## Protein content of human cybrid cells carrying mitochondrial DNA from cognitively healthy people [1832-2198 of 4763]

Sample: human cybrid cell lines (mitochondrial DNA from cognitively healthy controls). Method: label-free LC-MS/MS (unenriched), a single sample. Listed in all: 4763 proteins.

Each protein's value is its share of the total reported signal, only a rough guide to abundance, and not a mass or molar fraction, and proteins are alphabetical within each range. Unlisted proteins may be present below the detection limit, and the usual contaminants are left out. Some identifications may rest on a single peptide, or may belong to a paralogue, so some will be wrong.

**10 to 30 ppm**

| gene name | description |
| --- | --- |
| A0A8I5KWQ7 | FERM domain-containing protein |
| AATF | Protein AATF |
| ACADM | Medium-chain specific acyl-CoA dehydrogenase, mitochondrial |
| ACBD3 | Golgi resident protein GCP60 |
| ACOT13 | Acyl-coenzyme A thioesterase 13 |
| ACOT2 | Acyl-coenzyme A thioesterase 2, mitochondrial |
| ACOX1 | Peroxisomal acyl-coenzyme A oxidase 1 |
| ADO | 2-aminoethanethiol dioxygenase |
| ADPRS | ADP-ribosylhydrolase ARH3 |
| AFDN | Afadin, adherens junction formation factor |
| AGL | Glycogen debranching enzyme |
| AGPAT1 | 1-acyl-sn-glycerol-3-phosphate acyltransferase alpha |
| AHCTF1 | Protein ELYS |
| AIDA | Axin interactor, dorsalization-associated protein |
| ANXA11 | Annexin A11 |
| ANXA7 | Annexin A7 |
| AP2A2 | AP-2 complex subunit alpha-2 |
| ARFGAP2 | ADP ribosylation factor GTPase activating protein 2 |
| ARFIP2 | ADP ribosylation factor interacting protein 2 |
| ARHGAP35 | Rho GTPase-activating protein 35 |
| ARHGEF1 | Rho guanine nucleotide exchange factor 1 |
| ARID2 | AT-rich interactive domain-containing protein 2 |
| ARL1 | ADP ribosylation factor like GTPase 1 |
| ARL2 | ADP-ribosylation factor-like protein 2 |
| ATP1B1 | Sodium/potassium-transporting ATPase subunit beta |
| ATP6V1H | V-type proton ATPase subunit H |
| B3GAT3 | Galactosylgalactosylxylosylprotein 3-beta-glucuronosyltransferase 3 |
| BACC1 | BPTF-associated chromatin complex component 1 |
| BORCS6 | BLOC-1-related complex subunit 6 |
| BPTF | Bromodomain PHD finger transcription factor |
| BRD4 | Bromodomain-containing protein 4 |
| C19orf25 | Chromosome 19 open reading frame 25 |
| C8orf33 | Chromosome 8 open reading frame 33 |
| CACNG8 | Voltage-dependent calcium channel gamma-8 subunit |
| CAPN2 | Calpain-2 catalytic subunit |
| CBX8 | Chromobox protein homolog 8 |
| CCDC12 | Coiled-coil domain containing 12 |
| CD59 | CD59 glycoprotein |
| CDC42BPB | Serine/threonine-protein kinase MRCK beta |
| CDC73 | Parafibromin |
| CDIPT | CDP-diacylglycerol--inositol 3-phosphatidyltransferase |
| CDK9 | Cyclin-dependent kinase 9 |
| CENPF | Centromere protein F |
| CENPV | Centromere protein V |
| CHID1 | Chitinase domain-containing protein 1 |
| CHLSN | Protein cholesin |
| CHMP3 | Charged multivesicular body protein 3 |
| CIAO2A | Cytosolic iron-sulfur assembly component 2A |
| CISD1 | CDGSH iron-sulfur domain-containing protein 1 |
| CLASP2 | Cytoplasmic linker associated protein 2 |
| CLPB | Mitochondrial disaggregase |
| CMC2 | COX assembly mitochondrial protein 2 homolog |
| COA3 | Cytochrome c oxidase assembly factor 3 homolog, mitochondrial |
| COMMD8 | COMM domain-containing protein 8 |
| COMMD9 | COMM domain-containing protein 9 |
| COPZ1 | Coatomer subunit zeta |
| CORO1A | Coronin-1A |
| CPOX | Oxygen-dependent coproporphyrinogen-III oxidase, mitochondrial |
| CPSF1 | Cleavage and polyadenylation specificity factor subunit 1 |
| CPT1A | Carnitine O-palmitoyltransferase 1, liver isoform |
| CRIPT | Cysteine-rich PDZ-binding protein |
| CROCC | Rootletin |
| CSK | Tyrosine-protein kinase CSK |
| CSNK2A2 | Casein kinase II subunit alpha' |
| CTNNA2 | Catenin alpha-2 |
| CUL5 | Cullin-5 |
| CWC15 | Spliceosome-associated protein CWC15 homolog |
| CXXC1 | CXXC-type zinc finger protein 1 |
| CXXC5 | CXXC-type zinc finger protein 5 |
| CYB5B | Cytochrome b5 type B |
| CYB5R3 | cytochrome-b5 reductase |
| DAXX | Death domain-associated protein 6 |
| DCAKD | Dephospho-CoA kinase domain-containing protein |
| DCXR | L-xylulose reductase |
| DDRGK1 | DDRGK domain-containing protein 1 |
| DHCR7 | 7-dehydrocholesterol reductase |
| DIAPH1 | Protein diaphanous homolog 1 |
| DNAJC11 | DnaJ homolog subfamily C member 11 |
| DNMT3A | DNA (cytosine-5)-methyltransferase 3A |
| DPF2 | Zinc finger protein ubi-d4 |
| DPM3 | Dolichol-phosphate mannosyltransferase subunit 3 |
| DRG2 | Developmentally-regulated GTP-binding protein 2 |
| DYNLL1 | Dynein light chain 1, cytoplasmic |
| EDC3 | Enhancer of mRNA-decapping protein 3 |
| EEFSEC | Selenocysteine-specific elongation factor |
| EIF2B2 | Translation initiation factor eIF2B subunit beta |
| EIF2B4 | Eukaryotic translation initiation factor 2B subunit delta |
| EIF4A2 | Eukaryotic initiation factor 4A-II |
| EIF6 | Eukaryotic translation initiation factor 6 |
| ELAC2 | Zinc phosphodiesterase ELAC protein 2 |
| EMC2 | ER membrane protein complex subunit 2 |
| EPN2 | Epsin-2 |
| ERGIC1 | Endoplasmic reticulum-Golgi intermediate compartment protein 1 |
| ETFA | Electron transfer flavoprotein subunit alpha |
| EXOC4 | Exocyst complex component 4 |
| EXOSC6 | Exosome complex component MTR3 |
| EXOSC9 | Exosome complex component RRP45 |
| FAM120A | Constitutive coactivator of PPAR-gamma-like protein 1 |
| FAM32A | Protein FAM32A |
| FAM3C | Protein FAM3C |
| FAM50A | Protein FAM50A |
| FDX1 | Adrenodoxin, mitochondrial |
| FIP1L1 | Factor interacting with PAPOLA and CPSF1 |
| FLOT1 | Flotillin-1 |
| FLYWCH2 | FLYWCH family member 2 |
| FNTA | Protein farnesyltransferase/geranylgeranyltransferase type-1 subunit alpha |
| FXN | Frataxin, mitochondrial |
| GAA | Lysosomal alpha-glucosidase |
| GAP43 | Neuromodulin |
| GBA1 | Glucosylceramidase |
| GDAP1 | Ganglioside induced differentiation associated protein 1 |
| GIT1 | ARF GTPase-activating protein GIT1 |
| GMPPA | Mannose-1-phosphate guanylyltransferase regulatory subunit alpha |
| GNA13 | Guanine nucleotide-binding protein subunit alpha-13 |
| GNAI3 | Guanine nucleotide-binding protein G(i) subunit alpha-3 |
| GNAO1 | Guanine nucleotide-binding protein G(o) subunit alpha |
| GNG12 | Guanine nucleotide-binding protein G(I)/G(S)/G(O) subunit gamma-12 |
| GORASP2 | Golgi reassembly-stacking protein 2 |
| GPD1L | Glycerol-3-phosphate dehydrogenase 1-like protein |
| GRHPR | Glyoxylate reductase/hydroxypyruvate reductase |
| GRIPAP1 | GRIP1 associated protein 1 |
| GSK3B | [tau protein] kinase |
| GSR | Glutathione reductase, mitochondrial |
| GTF2B | Transcription initiation factor IIB |
| GTF2F2 | General transcription factor IIF subunit 2 |
| GTF3C4 | General transcription factor 3C polypeptide 4 |
| GTF3C5 | General transcription factor 3C polypeptide 5 |
| GUK1 | guanylate kinase |
| HAGH | Hydroxyacylglutathione hydrolase, mitochondrial |
| HAT1 | Histone acetyltransferase type B catalytic subunit |
| HBS1L | HBS1-like protein |
| HDGFL2 | Hepatoma-derived growth factor-related protein 2 |
| HECTD1 | E3 ubiquitin-protein ligase HECTD1 |
| HIKESHI | Protein Hikeshi |
| HSPA12A | Heat shock protein family A (Hsp70) member 12A |
| HTATSF1 | 17S U2 SnRNP complex component HTATSF1 |
| IDH3B | Isocitrate dehydrogenase |
| IFT81 | Intraflagellar transport protein 81 homolog |
| IGBP1 | Immunoglobulin-binding protein 1 |
| IMP3 | U3 small nucleolar ribonucleoprotein protein IMP3 |
| INIP | SOSS complex subunit C |
| ITGA1 | Integrin alpha-1 |
| KIF4A | Chromosome-associated kinesin KIF4A |
| KIFBP | KIF-binding protein |
| KRI1 | Protein KRI1 homolog |
| LAMTOR1 | Ragulator complex protein LAMTOR1 |
| LAMTOR2 | Ragulator complex protein LAMTOR2 |
| LAMTOR5 | Ragulator complex protein LAMTOR5 |
| LAP3 | Cytosol aminopeptidase |
| LCLAT1 | Lysocardiolipin acyltransferase 1 |
| LDAH | Lipid droplet-associated hydrolase |
| LDB1 | LIM domain-binding protein 1 |
| LIG1 | DNA ligase 1 |
| LPP | Lipoma-preferred partner |
| LRP1 | Prolow-density lipoprotein receptor-related protein 1 |
| LRWD1 | Leucine-rich repeat and WD repeat-containing protein 1 |
| LSM14A | Protein LSM14 homolog A |
| LYRM2 | LYR motif-containing protein 2 |
| LYRM7 | Complex III assembly factor LYRM7 |
| LZTFL1 | Leucine zipper transcription factor-like protein 1 |
| MAB21L1 | Putative nucleotidyltransferase MAB21L1 |
| MACF1 | Microtubule actin crosslinking factor 1 |
| MAP1A | Microtubule associated protein 1A |
| MAP1LC3B2 | Microtubule-associated protein 1 light chain 3 beta 2 |
| MAP7D1 | MAP7 domain-containing protein 1 |
| MCMBP | Mini-chromosome maintenance complex-binding protein |
| MED8 | Mediator of RNA polymerase II transcription subunit 8 |
| MESD | LRP chaperone MESD |
| MGMT | Methylated-DNA--protein-cysteine methyltransferase |
| MIEN1 | Migration and invasion enhancer 1 |
| MON2 | Protein MON2 homolog |
| MOV10 | RNA helicase |
| MRC2 | C-type mannose receptor 2 |
| MRFAP1 | MORF4 family-associated protein 1 |
| MRPL14 | Large ribosomal subunit protein uL14m |
| MRPL18 | Large ribosomal subunit protein uL18m |
| MRPL32 | Large ribosomal subunit protein bL32m |
| MRPL34 | 39S ribosomal protein L34, mitochondrial |
| MRPL41 | Large ribosomal subunit protein mL41 |
| MRPL44 | Large ribosomal subunit protein mL44 |
| MRPL47 | Large ribosomal subunit protein uL29m |
| MRPL50 | Large ribosomal subunit protein mL50 |
| MRPL54 | Large ribosomal subunit protein mL54 |
| MRPL57 | Large ribosomal subunit protein mL63 |
| MRPL58 | Large ribosomal subunit protein mL62 |
| MRPS18C | Small ribosomal subunit protein bS18m |
| MRPS25 | Small ribosomal subunit protein mS25 |
| MRPS28 | Small ribosomal subunit protein bS1m |
| MRPS33 | Small ribosomal subunit protein mS33 |
| MTOR | Serine/threonine-protein kinase mTOR |
| MTX1 | Metaxin-1 |
| NAE1 | NEDD8-activating enzyme E1 regulatory subunit |
| NAPA | Alpha-soluble NSF attachment protein |
| NARS2 | Asparaginyl-tRNA synthetase 2, mitochondrial |
| NDC80 | Kinetochore protein NDC80 homolog |
| NDUFB1 | NADH dehydrogenase [ubiquinone] 1 beta subcomplex subunit 1 |
| NDUFB9 | NADH dehydrogenase [ubiquinone] 1 beta subcomplex subunit 9 |
| NDUFS4 | NADH dehydrogenase [ubiquinone] iron-sulfur protein 4, mitochondrial |
| NEFL | Neurofilament light polypeptide |
| NELFB | Negative elongation factor B |
| NFE4 | Transcription factor NF-E4 |
| NGDN | Neuroguidin |
| NIF3L1 | NIF3-like protein 1 |
| NIPBL | Nipped-B-like protein |
| NIT1 | Deaminated glutathione amidase |
| NKRF | NFKB repressing factor |
| NLN | Neurolysin, mitochondrial |
| NOL6 | Nucleolar protein 6 |
| NOP14 | Nucleolar protein 14 |
| NOP16 | Nucleolar protein 16 |
| NRDC | Nardilysin |
| NRGN | Neurogranin |
| NSMCE2 | E3 SUMO-protein ligase NSE2 |
| NUDCD1 | NudC domain-containing protein 1 |
| NUP107 | Nuclear pore complex protein Nup107 |
| NUP214 | Nuclear pore complex protein Nup214 |
| NUP35 | Nucleoporin NUP35 |
| OGFR | Opioid growth factor receptor |
| OSBPL8 | Oxysterol-binding protein-related protein 8 |
| OSTC | Oligosaccharyltransferase complex subunit OSTC |
| OXCT1 | Succinyl-CoA:3-ketoacid coenzyme A transferase 1, mitochondrial |
| P3H1 | Prolyl 3-hydroxylase 1 |
| PACC1 | Proton-activated chloride channel |
| PALLD | Palladin |
| PALM | Paralemmin-1 |
| PBDC1 | Protein PBDC1 |
| PCBP3 | Poly(rC)-binding protein 3 |
| PCCB | Propionyl-CoA carboxylase subunit beta |
| PDLIM3 | PDZ and LIM domain protein 3 |
| PDLIM7 | PDZ and LIM domain protein 7 |
| PDXP | Chronophin |
| PGAM5 | PGAM family member 5, mitochondrial serine/threonine protein phosphatase |
| PGP | Glycerol-3-phosphate phosphatase |
| PHF14 | PHD finger protein 14 |
| PIP4P1 | Type 1 phosphatidylinositol 4,5-bisphosphate 4-phosphatase |
| PLEKHA6 | Pleckstrin homology domain containing A6 |
| PNPT1 | Polyribonucleotide nucleotidyltransferase 1, mitochondrial |
| POLD1 | DNA polymerase |
| POLR2A | DNA-directed RNA polymerase subunit |
| POLR2C | DNA-directed RNA polymerase II subunit RPB3 |
| POLR2H | DNA-directed RNA polymerases I, II, and III subunit RPABC3 |
| POLR2J3 | RNA polymerase II subunit J3 |
| PPHLN1 | Periphilin 1 |
| PPM1F | Protein phosphatase 1F |
| PPP1CC | Serine/threonine-protein phosphatase |
| PPP1R10 | Serine/threonine-protein phosphatase 1 regulatory subunit 10 |
| PPP1R7 | Protein phosphatase 1 regulatory subunit 7 |
| PPP2R1B | Serine/threonine-protein phosphatase 2A 65 kDa regulatory subunit A beta isoform |
| PPP2R2A | Serine/threonine-protein phosphatase 2A 55 kDa regulatory subunit B alpha isoform |
| PQBP1 | Polyglutamine-binding protein 1 |
| PRKAR2A | cAMP-dependent protein kinase type II-alpha regulatory subunit |
| PRKG1 | cGMP-dependent protein kinase 1 |
| PRKRA | Interferon-inducible double-stranded RNA-dependent protein kinase activator A |
| PRKRIP1 | PRKR-interacting protein 1 |
| PRPS2 | Ribose-phosphate pyrophosphokinase 2 |
| PSEN2 | Presenilin |
| PTCD3 | Small ribosomal subunit protein mS39 |
| PTGFRN | Prostaglandin F2 receptor negative regulator |
| PUM1 | Pumilio RNA binding family member 1 |
| QKI | KH domain-containing RNA-binding protein QKI |
| RAB35 | Ras-related protein Rab-35 |
| RAB3GAP1 | Rab3 GTPase-activating protein catalytic subunit |
| RAB4A | Ras-related protein Rab-4A |
| RAB8A | Ras-related protein Rab-8A |
| RAD21 | Double-strand-break repair protein rad21 homolog |
| RAI1 | Retinoic acid-induced protein 1 |
| RBX1 | E3 ubiquitin-protein ligase RBX1 |
| RCN1 | Reticulocalbin-1 |
| RCOR3 | REST corepressor 3 |
| REPS1 | RalBP1-associated Eps domain-containing protein 1 |
| REXO2 | Oligoribonuclease, mitochondrial |
| RNASEH2B | Ribonuclease H2 subunit B |
| RNF114 | E3 ubiquitin-protein ligase RNF114 |
| RNF214 | RING finger protein 214 |
| RNF7 | RING-box protein 2 |
| RPL22L1 | HCG15121, isoform CRA_a |
| RPRD1B | Regulation of nuclear pre-mRNA domain-containing protein 1B |
| RRM2 | Ribonucleoside-diphosphate reductase subunit M2 |
| RRP9 | U3 small nucleolar RNA-interacting protein 2 |
| RTCA | RNA 3'-terminal phosphate cyclase |
| RTF2 | Replication termination factor 2 |
| SAP130 | Sin3A associated protein 130 |
| SAP30BP | SAP30 binding protein |
| SCFD1 | Sec1 family domain-containing protein 1 |
| SCO1 | Protein SCO1 homolog, mitochondrial |
| SDF4 | 45 kDa calcium-binding protein |
| SEC24D | Protein transport protein Sec24D |
| SEPTIN11 | Septin |
| SEPTIN5 | Septin-5 |
| SERPINB6 | Serpin family B member 6 |
| SFXN3 | Sidoreflexin |
| SH3PXD2B | SH3 and PX domain-containing protein 2B |
| SKIC2 | Ski2 like RNA helicase |
| SLAIN2 | SLAIN motif-containing protein 2 |
| SLC2A1 | Solute carrier family 2, facilitated glucose transporter member 1 |
| SMARCAD1 | SWI/SNF-related matrix-associated actin-dependent regulator of chromatin subfamily A containing DEAD/H box 1 |
| SMARCB1 | SWI/SNF-related matrix-associated actin-dependent regulator of chromatin subfamily B member 1 |
| SMARCD1 | SWI/SNF-related matrix-associated actin-dependent regulator of chromatin subfamily D member 1 |
| SMU1 | WD40 repeat-containing protein SMU1 |
| SNRNP27 | U4/U6.U5 small nuclear ribonucleoprotein 27 kDa protein |
| SNX4 | Sorting nexin-4 |
| SPCS1 | Signal peptidase complex subunit 1 |
| SPTBN2 | Spectrin beta chain |
| SRSF10 | Serine/arginine-rich splicing factor 10 |
| STARD3NL | STARD3 N-terminal-like protein |
| STRIP1 | Striatin-interacting protein 1 |
| STX16-NPEPL1 | STX16-NPEPL1 readthrough (NMD candidate) |
| SYPL1 | Synaptophysin like 1 |
| TACC3 | Transforming acidic coiled-coil-containing protein 3 |
| TBCC | Tubulin-specific chaperone C |
| TBL3 | Transducin beta-like protein 3 |
| TCF3 | Transcription factor E2-alpha |
| TEX10 | Testis-expressed protein 10 |
| THOC1 | THO complex subunit 1 |
| THY1 | Thy-1 cell surface antigen |
| TIMELESS | Protein timeless homolog |
| TIMM8B | Mitochondrial import inner membrane translocase subunit |
| TLK2 | Serine/threonine-protein kinase tousled-like 2 |
| TMCO1 | Calcium load-activated calcium channel |
| TMEM205 | Transmembrane protein 205 |
| TMEM263 | Transmembrane protein 263 |
| TMEM43 | Transmembrane protein 43 |
| TMSB15B | Thymosin beta-15B |
| TMUB1 | Transmembrane and ubiquitin like domain containing 1 |
| TOMM20 | Mitochondrial import receptor subunit TOM20 homolog |
| TOMM22 | Mitochondrial import receptor subunit TOM22 homolog |
| TOR1AIP2 | Torsin-1A-interacting protein 2 |
| TOX4 | TOX high mobility group box family member 4 |
| TPP1 | Tripeptidyl-peptidase 1 |
| TPPP3 | Tubulin polymerization-promoting protein family member 3 |
| TRIP10 | Cdc42-interacting protein 4 |
| TRIP12 | E3 ubiquitin-protein ligase |
| TRMT1 | tRNA (guanine(26)-N(2))-dimethyltransferase |
| TRMT6 | tRNA (adenine(58)-N(1))-methyltransferase non-catalytic subunit TRM6 |
| TSSC4 | U5 small nuclear ribonucleoprotein TSSC4 |
| TSTD1 | Thiosulfate:glutathione sulfurtransferase |
| TTC4 | Tetratricopeptide repeat protein 4 |
| TWF2 | Twinfilin-2 |
| TYMS | Thymidylate synthase |
| UBE2A | Ubiquitin conjugating enzyme E2 A |
| UBE2L6 | Ubiquitin/ISG15-conjugating enzyme E2 L6 |
| UBE2R2 | Ubiquitin-conjugating enzyme E2 R2 |
| UBQLN2 | Ubiquilin-2 |
| UBR5 | E3 ubiquitin-protein ligase UBR5 |
| UBXN7 | UBX domain-containing protein 7 |
| UCHL3 | Ubiquitin carboxyl-terminal hydrolase isozyme L3 |
| UQCRB | Cytochrome b-c1 complex subunit 7 |
| USP11 | Ubiquitin carboxyl-terminal hydrolase 11 |
| USP39 | Ubiquitin carboxyl-terminal hydrolase 39 |
| UTP15 | U3 small nucleolar RNA-associated protein 15 homolog |
| UTP25 | U3 small nucleolar RNA-associated protein 25 homolog |
| VPS45 | Vacuolar protein sorting 45 homolog |
| VSNL1 | Visinin-like protein 1 |
| WAC | WW domain-containing adapter protein with coiled-coil |
| WDR87 | WD repeat-containing protein 87 |
| WRNIP1 | ATPase WRNIP1 |
| XPOT | Exportin-T |
| YY1 | Transcriptional repressor protein YY1 |
| ZC3H15 | Zinc finger CCCH domain-containing protein 15 |
| ZFP91 | E3 ubiquitin-protein ligase ZFP91 |
| ZFPL1 | Zinc finger protein-like 1 |
| ZFR | Zinc finger RNA-binding protein |
| ZNF24 | Zinc finger protein 24 |
| ZNF280C | Zinc finger protein 280C |
| ZNF326 | DBIRD complex subunit ZNF326 |
| ZNF787 | Zinc finger protein 787 |
| ZW10 | Centromere/kinetochore protein zw10 homolog |